# ECT3 (YTH domain-containing protein ECT3) in Arabidopsis thaliana

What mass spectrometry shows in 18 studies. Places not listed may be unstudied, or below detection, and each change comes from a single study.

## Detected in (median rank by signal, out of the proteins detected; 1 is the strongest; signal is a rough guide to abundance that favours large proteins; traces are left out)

• mature pollen — rank 600 of 3700 (1 study)
• embryo — rank 810 of 1900 (1 study)
• whole plant — rank 2300 of 4900 (3 studies, 2100 to 2900)
• root — rank 2600 of 6200 (4 studies, 2300 to 4100)
• seedling — rank 2700 of 6100 (3 studies, 2000 to 3000)

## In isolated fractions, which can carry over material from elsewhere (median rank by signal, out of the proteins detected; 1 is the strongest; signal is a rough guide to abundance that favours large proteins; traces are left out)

• cell suspension culture, soluble fraction — rank 1600 of 6000 (1 study)

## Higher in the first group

• phosphate vs phosphate-starved, in Arabidopsis thaliana suspension cell cultures: 4.8x (n=4)
• phosphite vs phosphate-starved, in Arabidopsis thaliana suspension cell cultures: 3.3x (n=4)
• imbibed (48 h) vs after-ripened seeds, monosomal fraction, in seeds of Arabidopsis thaliana accession Col-0: 17x (n=3)
• 12 h white light vs 0 h (etiolated), in whole seedlings of Arabidopsis thaliana Col-0 grown 3 days in the dark: 2.1x (n=3)
• proUBQ10::sfGFP-MfnG (OMY-producing) vs wild type, in shoots of 14-day-old Arabidopsis thaliana seedlings grown on MS Gelzan plates: 1.8x (n=3)

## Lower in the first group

• Cvi-0 vs Col-0, imbibed seeds, monosomal fraction, in seeds of Arabidopsis thaliana accession Cvi-0 vs seeds of Arabidopsis thaliana accession Col-0: 30x (n=3)
• Cvi-0 vs Col-0, imbibed seeds, polysomal fraction, in seeds of Arabidopsis thaliana accession Cvi-0 vs seeds of Arabidopsis thaliana accession Col-0: 11x (n=3)
• carbon starvation vs control with carbon, in Arabidopsis thaliana Col-0 plants: 5.9x (n=4)
• carbon starvation vs control with carbon, in atg5 knockout, in Arabidopsis thaliana plants: 9.2x (n=4)
• nitrogen starvation vs control with nitrogen, in atg5 knockout, in Arabidopsis thaliana plants: 2x (n=4)
• carbon starvation vs control with carbon, in atg7 knockout, in Arabidopsis thaliana plants: 19x (n=4); this study has 2 more such comparisons

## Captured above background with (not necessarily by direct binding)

• tagged bait pull-down vs empty vector pull-down, in TAP pull-downs from Arabidopsis thaliana cell cultures: 83x (n=3)
• UV crosslinked vs non-crosslinked oligo(dT) capture, in oligo(dT) RNA interactome capture pull-downs from leaves of mature Arabidopsis thaliana Col-0 plants: quantified only in UV crosslinked (n=4)

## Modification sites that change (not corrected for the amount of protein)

• K62 ubiquitination (K-ε-GG) (F4K1Z0): dexamethasone (10 µM, 6 h, VND7 induction) vs mock, in VND7-VP16-GR line, in 10-day-old Arabidopsis thaliana seedlings: 1.9x lower (n=4)